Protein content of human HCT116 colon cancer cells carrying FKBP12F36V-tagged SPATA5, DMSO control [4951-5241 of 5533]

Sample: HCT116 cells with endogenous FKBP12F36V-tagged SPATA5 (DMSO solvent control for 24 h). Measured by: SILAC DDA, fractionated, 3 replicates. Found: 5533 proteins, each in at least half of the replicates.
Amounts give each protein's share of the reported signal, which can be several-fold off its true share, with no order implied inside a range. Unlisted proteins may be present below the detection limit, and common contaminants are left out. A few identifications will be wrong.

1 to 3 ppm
gene	name
AAMDC	Mth938 domain-containing protein
ABHD12	Lysophosphatidylserine lipase ABHD12
ACAD8	Isobutyryl-CoA dehydrogenase, mitochondrial
ACBD6	Acyl-CoA-binding domain-containing protein 6
ADAP1	Arf-GAP with dual PH domain-containing protein 1
ADNP2	Activity-dependent neuroprotector homeobox protein 2
AGAP3	Arf-GAP with GTPase, ANK repeat and PH domain-containing protein 3
AGO1	Protein argonaute-1
AGPAT1	1-acyl-sn-glycerol-3-phosphate acyltransferase alpha
AHR	Aryl hydrocarbon receptor
AKAP11	A-kinase anchor protein 11
ALKBH4	Alpha-ketoglutarate-dependent dioxygenase alkB homolog 4
AMN1	Protein AMN1 homolog
ANGEL1	Protein angel homolog 1
ANKRD39	Ankyrin repeat domain-containing protein 39
APLP2	Amyloid beta precursor like protein 2
ARB2A	Cotranscriptional regulator ARB2A
ARHGAP26	Rho GTPase-activating protein 26
ARID4B	AT-rich interactive domain-containing protein 4B
ASDURF	ASNSD1 upstream open reading frame protein
ATR	Serine/threonine-protein kinase ATR
B3GAT3	Galactosylgalactosylxylosylprotein 3-beta-glucuronosyltransferase 3
BACC1	BPTF-associated chromatin complex component 1
BCL7C	B-cell CLL/lymphoma 7 protein family member C
BTBD2	BTB/POZ domain-containing protein 2
C18orf21	UPF0711 protein C18orf21
C19orf47	Uncharacterized protein C19orf47
C9orf40	Uncharacterized protein C9orf40
CAMLG	Guided entry of tail-anchored proteins factor CAMLG
CCDC97	Coiled-coil domain-containing protein 97
CCNL2	Cyclin-L2
CD320	CD320 antigen
CDR2L	Cerebellar degeneration-related protein 2-like
CEP43	Centrosomal protein 43
CERS4	Ceramide synthase 4
CHIA	Acidic mammalian chitinase
CHM	Rab proteins geranylgeranyltransferase component A 1
CKS2	Cyclin-dependent kinases regulatory subunit 2
CLASRP	CLK4-associating serine/arginine rich protein
CLCC1	Chloride channel CLIC-like protein 1
CLN6	Ceroid-lipofuscinosis neuronal protein 6
CLP1	Polyribonucleotide 5'-hydroxyl-kinase Clp1
CMTR1	Cap-specific mRNA (nucleoside-2'-O-)-methyltransferase 1
COMMD3	COMM domain-containing protein 3
CPNE2	Copine-2
CWC25	Pre-mRNA-splicing factor CWC25 homolog
CYP20A1	Cytochrome P450 20A1
CYP4F2/CYP4F3	Cytochrome P450 4F2
DDHD1	Phospholipase DDHD1
DHRS11	Dehydrogenase/reductase SDR family member 11
DHRS2	Dehydrogenase/reductase SDR family member 2, mitochondrial
DHX34	Probable ATP-dependent RNA helicase DHX34
DIP2A	Disco-interacting protein 2 homolog A
DOK1	Docking protein 1
DSN1	Kinetochore-associated protein DSN1 homolog
DTWD1	tRNA-uridine aminocarboxypropyltransferase 1
DYM	Dymeclin
EEF1AKMT2	EEF1A lysine methyltransferase 2
EFR3A	Protein EFR3 homolog A
ELF1	ETS-related transcription factor Elf-1
ELFN2	Protein phosphatase 1 regulatory subunit 29
ELOVL7	Very long chain fatty acid elongase 7
ELP5	Elongator complex protein 5
EML3	Echinoderm microtubule-associated protein-like 3
EPB41L4B	Band 4.1-like protein 4B
EPB41L5	Band 4.1-like protein 5
EPHB2	Ephrin type-B receptor 2
ERAP1	Endoplasmic reticulum aminopeptidase 1
ERVK3-1	Endogenous retrovirus group K3 member 1
ESRRA/ESRRB	Steroid hormone receptor ERR1
FAM120B	Constitutive coactivator of peroxisome proliferator-activated receptor gamma
FBXO21	F-box only protein 21
FNDC3A	Fibronectin type-III domain-containing protein 3A
FOSL2	Fos-related antigen 2
FUT8	Alpha-(1,6)-fucosyltransferase
GABPB1	GA-binding protein subunit beta-1
GCDH	Glutaryl-CoA dehydrogenase, mitochondrial
GFAP	Glial fibrillary acidic protein
GFPT2	Glutamine--fructose-6-phosphate aminotransferase [isomerizing] 2
GGA2	ADP-ribosylation factor-binding protein GGA2
GINS1	DNA replication complex GINS protein PSF1
GLT8D1	Glycosyltransferase 8 domain-containing protein 1
GOLIM4	Golgi integral membrane protein 4
GPX4	Phospholipid hydroperoxide glutathione peroxidase GPX4
GRTP1	Growth hormone-regulated TBC protein 1
H7C0S8	Argininosuccinate lyase
HAUS1	HAUS augmin-like complex subunit 1
HAUS4	HAUS augmin-like complex subunit 4
HAUS7	HAUS augmin-like complex subunit 7
HEATR5B	HEAT repeat-containing protein 5B
HERC1	Probable E3 ubiquitin-protein ligase HERC1
HERC2	E3 ubiquitin-protein ligase HERC2
HLA-DRB1	HLA class II histocompatibility antigen, DRB1 beta chain
HLA-E	HLA class I histocompatibility antigen, alpha chain E
IAH1	Isoamyl acetate-hydrolyzing esterase 1 homolog
ID1	DNA-binding protein inhibitor ID-1
IFT25	Intraflagellar transport protein 25 homolog
IMPA2	Inositol monophosphatase 2
INCENP	Inner centromere protein
INO80C	INO80 complex subunit C
INO80E	INO80 complex subunit E
INTS8	Integrator complex subunit 8
ISCA1	Iron-sulfur cluster assembly 1 homolog, mitochondrial
ITGB5	Integrin beta-5
ITM2C	Integral membrane protein 2C
KAT8	Histone acetyltransferase KAT8
KDF1	Keratinocyte differentiation factor 1
KDM2A	Lysine-specific demethylase 2A
KDM4B	Lysine-specific demethylase 4B
KIF1B	Kinesin-like protein KIF1B
LACTB	Serine beta-lactamase-like protein LACTB, mitochondrial
LAMB1	Laminin subunit beta-1
LENG1	Leukocyte receptor cluster member 1
LENG9	Leukocyte receptor cluster member 9
LONP2	Lon protease homolog 2, peroxisomal
LRIF1	Ligand-dependent nuclear receptor-interacting factor 1
LRRC8A	Volume-regulated anion channel subunit LRRC8A
LYRM2	LYR motif-containing protein 2
MACO1	Macoilin
MANBAL	Protein MANBAL
MAP1A	Microtubule-associated protein 1A
MAP4K2	Mitogen-activated protein kinase kinase kinase kinase 2
MAPRE2	Microtubule-associated protein RP/EB family member 2
MAZ	Myc-associated zinc finger protein
MEA1	Male-enhanced antigen 1
MED13	Mediator of RNA polymerase II transcription subunit 13
MED25	Mediator of RNA polymerase II transcription subunit 25
MED31	Mediator of RNA polymerase II transcription subunit 31
METTL26	Methyltransferase-like 26
MIB1	E3 ubiquitin-protein ligase MIB1
MID1IP1	Mid1-interacting protein 1
MIER1	Mesoderm induction early response protein 1
MLPH	Melanophilin
MMS22L	Protein MMS22-like
MNT	Max-binding protein MNT
MOB2	MOB kinase activator 2
MOCS2	Molybdopterin synthase sulfur carrier subunit
MPP2	MAGUK p55 subfamily member 2
MRM2	rRNA methyltransferase 2, mitochondrial
MTMR12	Myotubularin-related protein 12
MYO19	Unconventional myosin-XIX
N4BP1	NEDD4-binding protein 1
NDUFAF5	Arginine-hydroxylase NDUFAF5, mitochondrial
NECTIN1	Nectin-1
NECTIN3	Nectin-3
NF2	Merlin
NFIA	Nuclear factor 1 A-type
NFKBIE	NF-kappa-B inhibitor epsilon
NFRKB	Nuclear factor related to kappa-B-binding protein
NHSL1	NHS-like protein 1
NKAPD1	Uncharacterized protein NKAPD1
NKIRAS1	NF-kappa-B inhibitor-interacting Ras-like protein 1
NOTCH1	Neurogenic locus notch homolog protein 1
NPW	Neuropeptide W
NR2F6	Nuclear receptor subfamily 2 group F member 6
NRBF2	Nuclear receptor-binding factor 2
NRDE2	Nuclear exosome regulator NRDE2
NSD3	Histone-lysine N-methyltransferase NSD3
NXT1/NXT2	NTF2-related export protein 1
OASL	2'-5'-oligoadenylate synthase-like protein
OSBPL11	Oxysterol-binding protein-related protein 11
OSBPL5	Oxysterol-binding protein-related protein 5
OTUD7B	OTU domain-containing protein 7B
PARL	Presenilin-associated rhomboid-like protein, mitochondrial
PARVB	Beta-parvin
PDE6D	Retinal rod rhodopsin-sensitive cGMP 3',5'-cyclic phosphodiesterase subunit delta
PDK2	[Pyruvate dehydrogenase (acetyl-transferring)] kinase isozyme 2, mitochondrial
PDPK1/PDPK2P	3-phosphoinositide-dependent protein kinase 1
PDS5B	Sister chromatid cohesion protein PDS5 homolog B
PEX5	Peroxisomal targeting signal 1 receptor
PHACTR4	Phosphatase and actin regulator 4
PHLDA1	Pleckstrin homology-like domain family A member 1
PI4KA	Phosphatidylinositol 4-kinase alpha
PIGG	GPI ethanolamine phosphate transferase 2, catalytic subunit
PITPNC1	Cytoplasmic phosphatidylinositol transfer protein 1
PITPNM1	Membrane-associated phosphatidylinositol transfer protein 1
PKMYT1	Membrane-associated tyrosine- and threonine-specific cdc2-inhibitory kinase
PLEKHG3	Pleckstrin homology domain-containing family G member 3
PLIN2	Perilipin-2
PNKD	Probable thioesterase PNKD
POGK	Pogo transposable element with KRAB domain
PPCDC	Phosphopantothenoylcysteine decarboxylase
PPP4R3B	Serine/threonine-protein phosphatase 4 regulatory subunit 3B
PRKAR2B	cAMP-dependent protein kinase type II-beta regulatory subunit
PRKCI	Protein kinase C iota type
PRKRIP1	PRKR-interacting protein 1
PRPF18	Pre-mRNA-splicing factor 18
PTDSS1	Phosphatidylserine synthase 1
PTOV1	Prostate tumor-overexpressed gene 1 protein
PTPRG	Receptor-type tyrosine-protein phosphatase gamma
PYGO2	Pygopus homolog 2
Q8IWY7	Keratin, type II cytoskeletal 8
R3HCC1	R3H and coiled-coil domain-containing protein 1
RAB2B	Ras-related protein Rab-2B
RAB6B	Ras-related protein Rab-6B
RABEP2	Rab GTPase-binding effector protein 2
RALGAPB	Ral GTPase-activating protein subunit beta
RANGRF	Ran guanine nucleotide release factor
RBM41	RNA-binding protein 41
RBM4B	RNA-binding protein 4B
RELCH	RAB11-binding protein RELCH
RFX5	DNA-binding protein RFX5
RHOD	Rho-related GTP-binding protein RhoD
RICTOR	Rapamycin-insensitive companion of mTOR
RIPK2	Receptor-interacting serine/threonine-protein kinase 2
RNF141	RING finger protein 141
RNF220	E3 ubiquitin-protein ligase RNF220
RNF7	RING-box protein 2
ROR2	Tyrosine-protein kinase transmembrane receptor ROR2
RP9	Retinitis pigmentosa 9 protein
RYBP	RING1 and YY1-binding protein
SAMD4B	Protein Smaug homolog 2
SCFD2	Sec1 family domain-containing protein 2
SCYL3	Protein-associating with the carboxyl-terminal domain of ezrin
SDR39U1	Epimerase family protein SDR39U1
SELENOS	Selenoprotein S
SERPINB8	Serpin B8
SGSH	N-sulphoglucosamine sulphohydrolase
SH3RF1	E3 ubiquitin-protein ligase SH3RF1
SKA3	Spindle and kinetochore-associated protein 3
SLC16A7	Monocarboxylate transporter 2
SLC39A10	Zinc transporter ZIP10
SLC5A3	Sodium/myo-inositol cotransporter
SLC5A6	Sodium-dependent multivitamin transporter
SLC6A8	Sodium- and chloride-dependent creatine transporter 1
SLC7A6OS	Probable RNA polymerase II nuclear localization protein SLC7A6OS
SLC9A6	Sodium/hydrogen exchanger 6
SMAP2	Stromal membrane-associated protein 2
SPAST	Spastin
SPINDOC	Spindlin interactor and repressor of chromatin-binding protein
SSBP3/SSBP2/SSBP4	Single-stranded DNA-binding protein 3
SSH1	Protein phosphatase Slingshot homolog 1
STARD10	START domain-containing protein 10
STX2	Syntaxin-2
STXBP4	Syntaxin-binding protein 4
SYK	Tyrosine-protein kinase SYK
SYNE4	Nesprin-4
TADA3	Transcriptional adapter 3
TARBP2	RISC-loading complex subunit TARBP2
TCF20	Transcription factor 20
TCP11L1	T-complex protein 11-like protein 1
TDRD3	Tudor domain-containing protein 3
TEX30	Testis-expressed protein 30
TIA1	TIA1 cytotoxic granule associated RNA binding protein
TIMP1	Metalloproteinase inhibitor 1
TMEM223	Transmembrane protein 223
TMEM41A	Transmembrane protein 41A
TNIP1	TNFAIP3-interacting protein 1
TOM1L2	TOM1-like protein 2
TOR4A	Torsin-4A
TRAPPC10	Trafficking protein particle complex subunit 10
TRAPPC8	Trafficking protein particle complex subunit 8
TRIM3	Tripartite motif-containing protein 3
TRMT61B	tRNA (adenine(58)-N(1))-methyltransferase, mitochondrial
TRNAU1AP	tRNA selenocysteine 1-associated protein 1
TSPAN14	Tetraspanin-14
TSPAN6	Tetraspanin-6
TSR3	18S rRNA aminocarboxypropyltransferase
TUBB1	Tubulin beta-1 chain
TUBGCP4	Gamma-tubulin complex component 4
TUBGCP6	Gamma-tubulin complex component 6
TVP23B/TVP23C	Golgi apparatus membrane protein TVP23 homolog B
TXNL4B	Thioredoxin-like protein 4B
UBAP1	Ubiquitin-associated protein 1
UBE2J1	Ubiquitin-conjugating enzyme E2 J1
UEVLD	Ubiquitin-conjugating enzyme E2 variant 3
UQCC4	Ubiquinol-cytochrome c reductase complex assembly factor 4
USF1	Upstream stimulatory factor 1
USF2	Upstream stimulatory factor 2
UXS1	UDP-glucuronic acid decarboxylase 1
VPS26C	Vacuolar protein sorting-associated protein 26C
VPS37A	Vacuolar protein sorting-associated protein 37A
VPS41	Vacuolar protein sorting-associated protein 41 homolog
VPS72	Vacuolar protein sorting-associated protein 72 homolog
WDR54	WD repeat-containing protein 54
WDR73	Integrator complex assembly factor WDR73
WDR83	WD repeat domain-containing protein 83
WLS	Protein wntless homolog
XPO6	Exportin-6
XYLB	Xylulose kinase
ZBTB7B	Zinc finger and BTB domain-containing protein 7B
ZCCHC10	Zinc finger CCHC domain-containing protein 10
ZCRB1	Zinc finger CCHC-type and RNA-binding motif-containing protein 1
ZFAND3	AN1-type zinc finger protein 3
ZFY/ZFX	Zinc finger Y-chromosomal protein
ZNF250	Zinc finger protein 250
ZNF277	Zinc finger protein 277
ZNF281	Zinc finger protein 281
ZNF330	Zinc finger protein 330
ZNF574	Zinc finger protein 574
ZWINT	Outer kinetochore KNL1 complex subunit ZWINT